Mus musculus Fam241a Uncharacterized protein FAM241A

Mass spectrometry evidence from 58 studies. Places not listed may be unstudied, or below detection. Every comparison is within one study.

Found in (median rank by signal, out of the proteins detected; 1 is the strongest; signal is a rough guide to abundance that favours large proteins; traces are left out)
- gonadal white adipocytes — #2000 of 7600 (1 study)
- liver-recruited macrophages — #1800 of 4600 (1 study)
- testis — #2500 of 7800 (2 studies, 2200 to 2800)
- pancreatic cancer organoids — #2500 of 5100 (1 study)
- round spermatids — #2700 of 6100 (2 studies, 2300 to 3100)
- pancreatic cancer cells — #3000 of 7100 (1 study)
- CD8+ T cells — #3000 of 7100 (3 studies, 2600 to 4500)
- osteoclasts — #2100 of 3500 (1 study)
- spleen — #3200 of 7800 (4 studies, 2500 to 5600)
- spinal cord macrophages — #3500 of 8400 (1 study)
- brown adipose tissue — #3100 of 6100 (3 studies, 2600 to 4500)
- bone marrow — #3500 of 7600 (2 studies, 3100 to 3800)
- intestine — #3600 of 7800 (2 studies, 3300 to 3900)
- colon epithelial cells — #3600 of 6800 (1 study)
- alveolar macrophages — #2800 of 4000 (1 study)
- small intestine epithelium — #3000 of 4900 (1 study)
- peritoneal macrophages — #3600 of 6800 (1 study)
- BV-2 cells — #3500 of 6200 (3 studies, 2800 to 3600)
- IMG microglial cells — #4000 of 7700 (2 studies, 3900 to 4200)
- pancreas — #4000 of 7400 (2 studies, 3800 to 4200)
- hepatoma cells — #4300 of 8600 (1 study)
- bone marrow-derived macrophages — #3900 of 6300 (3 studies, 3300 to 4200)
- stomach — #4300 of 7700 (3 studies, 4200 to 5000)
- adipose tissue — #4000 of 6500 (1 study)
- forearm bone — #4000 of 6400 (1 study)
- subcutaneous adipose tissue — #4900 of 8700 (1 study)
- visceral adipose tissue — #5000 of 8700 (1 study)
- colon — #5200 of 9400 (2 studies, 5100 to 5300)
- lung — #5000 of 8800 (2 studies, 4400 to 5700)
- femur — #4300 of 6200 (1 study)
- colon epithelium (Mus musculus with Citrobacter rodentium) — #4400 of 6300 (1 study)
- gonadal adipose tissue — #4500 of 6400 (1 study)
- spermatocytes — #4700 of 7000 (1 study)
- intestinal epithelial cells — #4800 of 7300 (1 study)
- embryonic fibroblasts — #5900 of 8800 (1 study)

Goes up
- activated vs naive [primary B cells from mouse lymph nodes]: quantified only in Activated control (n=3)
- LPS (10 ng/ml, 24 h) vs untreated [bone marrow-derived macrophages differentiated in vitro with M-CSF from C57BL/6J mice]: 2x (n=4)
- FOXK1 overexpression vs empty vector, both activated with CD3/CD28 for 24 h [primary CD4+ T cells from mice transduced with a Foxk1 vector vs primary CD4+ T cells from mice transduced with an empty vector]: 1.6x (n=4)
- CD3/CD28 activation for 24 h vs non-stimulated, empty vector [primary CD4+ T cells from mice transduced with an empty vector]: 2.3x (n=4)
- CD3/CD28 activation for 48 h vs non-stimulated, empty vector [primary CD4+ T cells from mice transduced with an empty vector]: 3.2x (n=4)
- CRM12 C. rodentium-attached cells (6 dpi) vs uninfected [EpCAM+ colonic epithelial cells sorted from distal colon of C57BL/6 mice]: 1.3x (n=3)
- CYLD-deficient vs wild-type, day 3 of reprogramming [mouse embryonic fibroblasts and early iPSC colonies during reprogramming with Yamanaka factors]: 1.6x (n=3)
- CYLD-deficient vs wild-type, day 4 of reprogramming [mouse embryonic fibroblasts and early iPSC colonies during reprogramming with Yamanaka factors]: 1.6x (n=3)
- day 4 neutrophils vs day 0 progenitors, control cells [neutrophils differentiated from mouse Hoxb8 cells for 4 days vs mouse Hoxb8 cell-derived progenitors, before differentiation]: quantified only in d4 control (n=3)
- LPS (24 h) vs untreated, in wild type cells [immortalized adult-derived mouse microglial (IMG) cells]: 1.8x (n=3)
- LPS (24 h) vs untreated, in Kdm5b knockout cells [immortalized adult-derived mouse microglial (IMG) cells]: 1.7x (n=3)
- LPS (6 h) vs untreated [immortalized mouse macrophages (wild type)]: 17x (n=3)
- LPS (24 h) vs untreated [immortalized mouse macrophages (wild type)]: 21x (n=3)
- LPS (6 h) vs untreated, in MARCKS knockout cells [immortalized mouse macrophages with CRISPR MARCKS knockout]: 25x (n=3)
- LPS (24 h) vs untreated, in MARCKS knockout cells [immortalized mouse macrophages with CRISPR MARCKS knockout]: 27x (n=3)
- Slc6a6 (TauT) knockout vs wild type [Lin-negative leukemia stem cells sorted from spleens of leukemic mice]: 1.7x (n=5)
- hepatocyte-specific Atg7 knockout vs control [cytoplasmic fraction of livers from 3-month-old C57BL/6 mice]: 4x
- LPS (100 ng/ml, 24 h) vs untrained [macrophages differentiated in culture from mouse Hoxb8 progenitors with M-CSF]: 1.9x (n=4)
- osmotic stress (sucrose 450 mosm/L, 24 h) vs control medium, both mock transfected [mouse embryonic fibroblast (MEF) cells]: 2.3x (n=5)
- osmotic stress (sucrose 450 mosm/L, 24 h) vs control medium, both Bpgm knockdown [mouse embryonic fibroblast (MEF) cells]: 2.9x (n=5)
- valinomycin vs vehicle [mouse NIH-3T3 fibroblasts]: 3.7x (n=3)
- LPS vs untreated, in ROSA control knockout cells [RAW264.7-Dox-Cas9 mouse macrophage cells with Cas9 induced by doxycycline]: 2.1x (n=3)
- zygotene vs leptotene spermatocytes [sorted male germ cells from mouse testis]: 4.4x (n=3)
- hypoxia vs normoxia, wild type [murine T cells]: 2x (n=4)

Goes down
- Myc knockout vs control [splenic follicular B cells from mice, sorted and activated in culture with anti-IgM and IL-4 for 24 h]: 2.3x (n=3)
- GATA-2 -77 enhancer mutant vs wild type [FACS-sorted blood progenitor cells from mice]: 3.1x (n=3)
- Dot1l knockout vs wild type [mouse CD8 T cells activated and expanded in culture for 8 days]: 2.6x (n=4)
- SGC-0946 vs DMSO [mouse CD8 T cells activated and expanded in culture for 8 days]: 2.3x (n=4)
- IgE and IL-4 vs untreated [cultured primary mouse mast cells]: 1.5x (n=4)
- IgE and IL-33 vs untreated [cultured primary mouse mast cells]: 1.9x (n=4)
- IL-4 and IL-33 vs untreated [cultured primary mouse mast cells]: 1.9x (n=4)
- 4 weeks vs 1 week of age [spleen of C57BL/6J mice]: 2.3x (n=10)
- 8 weeks vs 4 weeks of age [spleen of C57BL/6J mice]: 1.6x (n=10)

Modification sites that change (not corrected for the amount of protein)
- S14 phosphorylation (Q9CZL2): dexamethasone vs untreated, both insulin-stimulated [mouse 3T3-L1 adipocytes differentiated in culture]: 3.5x lower (n=4)
- S14 phosphorylation (Q9CZL2): antimycin A vs untreated, both insulin-stimulated [mouse 3T3-L1 adipocytes differentiated in culture]: 1.5x lower (n=4)
- S14 phosphorylation (Q9CZL2): dexamethasone vs untreated, both unstimulated [mouse 3T3-L1 adipocytes differentiated in culture]: 4.5x lower (n=4)
- S14 phosphorylation (Q9CZL2): TNF vs untreated, both unstimulated [mouse 3T3-L1 adipocytes differentiated in culture]: 1.8x lower (n=4)
- S38 phosphorylation (Q9CZL2): insulin (100 nM, 10 min) vs no insulin, in dexamethasone-treated cells [mouse 3T3-L1 adipocytes differentiated in culture]: 4x higher (n=4)
- S38 phosphorylation (Q9CZL2): dexamethasone vs untreated, both insulin-stimulated [mouse 3T3-L1 adipocytes differentiated in culture]: 3.3x lower (n=4)
- S38 phosphorylation (Q9CZL2): TNF vs untreated, both insulin-stimulated [mouse 3T3-L1 adipocytes differentiated in culture]: 2x lower (n=4)
- S38 phosphorylation (Q9CZL2): dexamethasone vs untreated, both unstimulated [mouse 3T3-L1 adipocytes differentiated in culture]: 11x lower (n=4)
- S38 phosphorylation (Q9CZL2): TNF vs untreated, both unstimulated [mouse 3T3-L1 adipocytes differentiated in culture]: 2.5x lower (n=4)